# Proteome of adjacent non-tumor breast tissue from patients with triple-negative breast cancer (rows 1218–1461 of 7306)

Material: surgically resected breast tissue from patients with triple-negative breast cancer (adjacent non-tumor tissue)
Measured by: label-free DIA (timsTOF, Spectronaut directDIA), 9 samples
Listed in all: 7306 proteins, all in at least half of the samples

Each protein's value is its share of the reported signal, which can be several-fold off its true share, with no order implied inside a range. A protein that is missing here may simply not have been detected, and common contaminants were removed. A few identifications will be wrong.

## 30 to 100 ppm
A0A068LN03, Ig heavy chain variable region
A0A1W2PRB8, Cofactor required for Sp1 transcriptional activation subunit 6
A0A5C2FT21, IGL c650_light_IGKV3-15_IGKJ1
A0A5C2FU87, IGL c134_light_IGKV3-20_IGKJ1
A0A5C2FV72, IGL c672_light_IGKV3-20_IGKJ3
A0A5C2FVD8, IGL c30_light_IGKV6-21_IGKJ1
A0A5C2FVP1, IGL c872_light_IGKV1D-17_IGKJ1
A0A5C2FW83, IGL c1199_light_IGKV3-15_IGKJ1
A0A5C2FWC2, IGL c486_light_IGKV3-20_IGKJ2
A0A5C2FY35, IGL c1802_light_IGKV1D-39_IGKJ1
A0A5C2FYU0, IGL c2072_light_IGKV4-1_IGKJ1
A0A5C2G0C7, IGL c2435_light_IGKV3-20_IGKJ1
A0A5C2G146, IGL c2852_light_IGKV3-20_IGKJ2
A0A5C2G219, IGL c1862_light_IGKV1-5_IGKJ2
A0A5C2G4A9, IGL c1133_light_IGKV3-20_IGKJ1
A0A5C2G565, IGL c2707_light_IGKV3-11_IGKJ5
A0A5C2G662, IGH c466_heavy__IGHV3-20_IGHD7-27_IGHJ2
A0A5C2G6X8, IGH c397_heavy__IGHV5-51_IGHD3-10_IGHJ5
A0A5C2G7X4, IGL c3837_light_IGKV3-20_IGKJ1
A0A5C2G816, IGH + IGL c16_heavy_IGHV3-48_IGHD3-3_IGHJ4
A0A5C2G978, IGH + IGL c390_heavy_IGHV1-8_IGHD2-2_IGHJ5
A0A5C2G9T9, IGH + IGL c600_heavy_IGHV3-23_IGHD3-3_IGHJ3
A0A5C2GA41, IGH + IGL c62_light_IGKV2-30_IGKJ1
A0A5C2GAA8, IGH + IGL c71_heavy_IGHV1-46_IGHD6-25_IGHJ5
A0A5C2GAI2, IGH + IGL c256_heavy_IGHV3-23_IGHD1-26_IGHJ6
A0A5C2GBB8, IGH + IGL c8_heavy_IGHV1-2_IGHD3-10_IGHJ6
A0A5C2GBN0, IGL c121_light_IGKV3-15_IGKJ3
A0A5C2GE97, IGH c331_heavy__IGHV3-74_IGHD3-9_IGHJ4
A0A5C2GF87, IGH + IGL c549_heavy_IGHV3-21_IGHD4-17_IGHJ4
A0A5C2GFV3, IG c503_heavy_IGHV3-21_IGHD1-26_IGHJ4
A0A5C2GJ87, IG c600_light_IGKV3-11_IGKJ5
A0A5C2GJB9, IG c564_heavy_IGHV3-15_IGHD1-1_IGHJ5
A0A5C2GMA5, IG c582_heavy_IGHV3-74_IGHD3-16_IGHJ5
A0A5C2GMJ2, IG c665_heavy_IGHV3-7_IGHD3-3_IGHJ4
A0A5C2GML1, IG c428_heavy_IGHV3-72_IGHD3-3_IGHJ6
A0A5C2GNU3, IG c227_heavy_IGHV3-53_IGHD3-10_IGHJ4
A0A5C2GUE1, IG c1111_heavy_IGHV3-48_IGHD3-3_IGHJ4
A0A5C2GVY3, IG c1601_light_IGLV3-21_IGLJ3
A0A7S5BXC5, IGH c158_heavy_IGHV3-30_IGHD4-23_IGHJ2
A0A7S5C0T8, IGH c1220_heavy_IGHV3-7_IGHD3-3_IGHJ4
A0A7S5C1S4, IGH c2016_heavy_IGHV4-34_IGHD4-17_IGHJ4
A0A7S5C3H4, IGH c3523_heavy_IGHV3-74_IGHD3-16_IGHJ4
A0A7T0PY07, Immunglobulin kappa chain variable region
A0N8J1, V(k)3 sequence of NG9 gene from fetal liver DNA
A8KA83, Vesicle-associated membrane protein-associated protein A
AARS1, Alanine--tRNA ligase, cytoplasmic
ABHD5, 1-acylglycerol-3-phosphate O-acyltransferase ABHD5
ACAA1, 3-ketoacyl-CoA thiolase, peroxisomal
ADIRF, Adipogenesis regulatory factor
AKR1B15, Aldo-keto reductase family 1 member B15
ALDH4A1, Delta-1-pyrroline-5-carboxylate dehydrogenase, mitochondrial
ANGPTL2, Angiopoietin-related protein 2
AP1B1, AP-1 complex subunit beta-1
AP2A2, AP-2 complex subunit alpha-2
AP2S1, AP-2 complex subunit sigma
API5, Apoptosis inhibitor 5
ATP5F1E/ATP5F1EP2, ATP synthase F(1) complex subunit epsilon, mitochondrial
ATP5PF, ATP synthase peripheral stalk subunit F6, mitochondrial
ATRN, Attractin
B2RBS8, Albumin
B4DRT3, Pyruvate kinase
B4DX78, RNA helicase
B7Z4V4, cDNA FLJ50589, highly similar to Periostin
BDH2, Dehydrogenase/reductase SDR family member 6
BTD, Biotinidase
C2, Complement C2
CARS1, Cysteine--tRNA ligase, cytoplasmic
CBR3, Carbonyl reductase [NADPH] 3
CBX1, Chromobox protein homolog 1
CD163, Scavenger receptor cysteine-rich type 1 protein M130
CD19, CD19
CDC37, Hsp90 co-chaperone Cdc37
CLTB, Clathrin light chain B
CNN3, Calponin-3
CNP, 2',3'-cyclic-nucleotide 3'-phosphodiesterase
COPG1, Coatomer subunit gamma-1
COX7A1, Cytochrome c oxidase subunit 7A1, mitochondrial
CRKL, Crk-like protein
CTNND1, Catenin delta-1
CYBRD1, Plasma membrane ascorbate-dependent reductase CYBRD1
DBN1, Drebrin
DBNL, Drebrin-like protein
DDX1, ATP-dependent RNA helicase DDX1
DHX15, ATP-dependent RNA helicase DHX15
DHX30, ATP-dependent RNA helicase DHX30
DNM1L, Dynamin-1-like protein
DPP7, Dipeptidyl peptidase 2
ECHDC1, Ethylmalonyl-CoA decarboxylase
EEF1E1, Eukaryotic translation elongation factor 1 epsilon-1
EIF2S1, Eukaryotic translation initiation factor 2 subunit 1
EIF3E, Eukaryotic translation initiation factor 3 subunit E
EIF3F, Eukaryotic translation initiation factor 3 subunit F
EIF3I, Eukaryotic translation initiation factor 3 subunit I
EIF4A3, Eukaryotic initiation factor 4A-III
EML2, Echinoderm microtubule-associated protein-like 2
EPPK1, Epiplakin
ERGIC1, Endoplasmic reticulum-Golgi intermediate compartment protein 1
ESYT2, Extended synaptotagmin-2
FBL, rRNA 2'-O-methyltransferase fibrillarin
FBP1, Fructose-1,6-bisphosphatase 1
FETUB, Fetuin-B
FIS1, Mitochondrial fission 1 protein
FUBP1, Far upstream element-binding protein 1
GALM, Galactose mutarotase
GBE1, 1,4-alpha-glucan-branching enzyme
GCA, Grancalcin
GCN1, Stalled ribosome sensor GCN1
GFUS, GDP-L-fucose synthase
GLRX, Glutaredoxin-1
GNAI3, Guanine nucleotide-binding protein G(i) subunit alpha-3
GNAQ, Guanine nucleotide-binding protein G(q) subunit alpha
GNPDA1, Glucosamine-6-phosphate deaminase 1
GNS, N-acetylglucosamine-6-sulfatase
GSR, Glutathione reductase, mitochondrial
HDGFL2, Hepatoma-derived growth factor-related protein 2
HEBP1, Heme-binding protein 1
HLA-C, HLA class I histocompatibility antigen, C alpha chain
HNRNPF, Heterogeneous nuclear ribonucleoprotein F
HNRNPUL2, Heterogeneous nuclear ribonucleoprotein U-like protein 2
HPCAL1, Hippocalcin-like protein 1
HSD17B4, Peroxisomal multifunctional enzyme type 2
HSDL2, Hydroxysteroid dehydrogenase-like protein 2
HTRA1, Serine protease HTRA1
IARS2, Isoleucine--tRNA ligase, mitochondrial
ICAM1, Intercellular adhesion molecule 1
IDH3A, Isocitrate dehydrogenase [NAD] subunit alpha, mitochondrial
IQGAP2, Ras GTPase-activating-like protein IQGAP2
ISLR, Immunoglobulin superfamily containing leucine-rich repeat protein
ISOC1, Isochorismatase domain-containing protein 1
KARS1, Lysine--tRNA ligase
KHDRBS1, KH domain-containing, RNA-binding, signal transduction-associated protein 1
KTN1, Kinectin
LANCL1, Glutathione S-transferase LANCL1
LRPPRC, Leucine-rich PPR motif-containing protein, mitochondrial
LRRC47, Leucine-rich repeat-containing protein 47
LSM4, U6 snRNA-associated Sm-like protein LSm4
LYPLA1, Acyl-protein thioesterase 1
MACF1, Microtubule actin crosslinking factor 1
MAL2, Protein MAL2
MAPK3, Mitogen-activated protein kinase 3
MAT2A, S-adenosylmethionine synthase isoform type-2
MATR3, Matrin-3
MFAP4, Microfibril-associated glycoprotein 4
MFSD10, Major facilitator superfamily domain-containing protein 10
MICALL2, MICAL-like protein 2
MLEC, Malectin
MMP2, 72 kDa type IV collagenase
MOB1B/MOB1A, MOB kinase activator 1B
MPC1, Mitochondrial pyruvate carrier 1
MPO, Myeloperoxidase
MPST, 3-mercaptopyruvate sulfurtransferase
MRC1, Macrophage mannose receptor 1
MTCH2, Mitochondrial carrier homolog 2
MYDGF, Myeloid-derived growth factor
NDRG1, Protein NDRG1
NDUFA5, NADH dehydrogenase [ubiquinone] 1 alpha subcomplex subunit 5
NDUFB4, NADH dehydrogenase [ubiquinone] 1 beta subcomplex subunit 4
NDUFV1, NADH dehydrogenase [ubiquinone] flavoprotein 1, mitochondrial
NHERF1, Na(+)/H(+) exchange regulatory cofactor NHE-RF1
NNT, NAD(P) transhydrogenase, mitochondrial
NOP58, Nucleolar protein 58
NRP1, Neuropilin-1
NSF, Vesicle-fusing ATPase
NUDT5, ADP-sugar pyrophosphatase
NUMA1, Nuclear mitotic apparatus protein 1
PADI2, Protein-arginine deiminase type-2
PALM, Paralemmin-1
PARP1, Poly [ADP-ribose] polymerase 1
PBDC1, Protein PBDC1
PCCB, Propionyl-CoA carboxylase beta chain, mitochondrial
PDLIM3, PDZ and LIM domain protein 3
PFDN2, Prefoldin subunit 2
PGM2, Phosphopentomutase
PLD3, 5'-3' exonuclease PLD3
PLIN3, Perilipin-3
PLP2, Proteolipid protein 2
PLPP3, Phospholipid phosphatase 3
POR, NADPH--cytochrome P450 reductase
PPP3CA, Protein phosphatase 3 catalytic subunit alpha
PREP, Prolyl endopeptidase
PRKAR1A, cAMP-dependent protein kinase type I-alpha regulatory subunit
PRPS1, Ribose-phosphate pyrophosphokinase 1
PSMB4, Proteasome subunit beta type-4
PSMB7, Proteasome subunit beta type-7
PSMC4, 26S proteasome regulatory subunit 6B
PSMC6, 26S proteasome regulatory subunit 10B
PSMD12, 26S proteasome non-ATPase regulatory subunit 12
PSMD6, 26S proteasome non-ATPase regulatory subunit 6
PTGDS, Prostaglandin-H2 D-isomerase
PTGIS, Prostacyclin synthase
PTGR1, Prostaglandin reductase 1
PYCARD, Apoptosis-associated speck-like protein containing a CARD
Q0PNF2, Stabilin-1
Q8TDR6, Protein NDRG2
QARS1, Glutamine--tRNA ligase
RAB18, Ras-related protein Rab-18
RAB9A, Ras-related protein Rab-9A
RETSAT, All-trans-retinol 13,14-reductase
RPL35A, Large ribosomal subunit protein eL33
RPL36, Large ribosomal subunit protein eL36
RPL5, Large ribosomal subunit protein uL18
RPL9, Large ribosomal subunit protein uL6
RPS27L, Ribosomal protein eS27-like
SARS1, Serine--tRNA ligase, cytoplasmic
SCRN2, Secernin-2
SDHB, Succinate dehydrogenase [ubiquinone] iron-sulfur subunit, mitochondrial
SEC31A, Protein transport protein Sec31A
SERPINB6, Serpin B6
SF3B1, Splicing factor 3B subunit 1
SF3B3, Splicing factor 3B subunit 3
SFN, 14-3-3 protein sigma
SFRP1, Secreted frizzled-related protein 1
SLC1A5, Neutral amino acid transporter B(0)
SLC25A12, Electrogenic aspartate/glutamate antiporter SLC25A12, mitochondrial
SNRNP200, U5 small nuclear ribonucleoprotein 200 kDa helicase
SNX3, Sorting nexin-3
SNX5, Sorting nexin-5
SNX9, Sorting nexin-9
SPCS2, Signal peptidase complex subunit 2
SPR, Sepiapterin reductase
SPTLC2, Serine palmitoyltransferase 2
SRPRB, Signal recognition particle receptor subunit beta
SRPX, Sushi repeat-containing protein SRPX
SRSF11, Serine/arginine-rich splicing factor 11
SRSF4, Serine/arginine-rich splicing factor 4
STEAP4, Metalloreductase STEAP4
STN1, CST complex subunit STN1
TERF2, Telomeric repeat-binding factor 2
TMED2, Transmembrane emp24 domain-containing protein 2
TMED5, Transmembrane emp24 domain-containing protein 5
TMOD2, Tropomodulin-2
TNPO1, Transportin-1
TSN, Translin
TUBA3E, Tubulin alpha-3E chain
TXNDC12, Thioredoxin domain-containing protein 12
U2AF1, Splicing factor U2AF 35 kDa subunit
UBE2I, SUMO-conjugating enzyme UBC9
UBE2K, Ubiquitin-conjugating enzyme E2 K
UCHL1, Ubiquitin carboxyl-terminal hydrolase isozyme L1
UCHL3, Ubiquitin carboxyl-terminal hydrolase isozyme L3
UQCR10, Cytochrome b-c1 complex subunit 9
UQCRB, Cytochrome b-c1 complex subunit 7
UQCRC2, Cytochrome b-c1 complex subunit 2, mitochondrial
USO1, General vesicular transport factor p115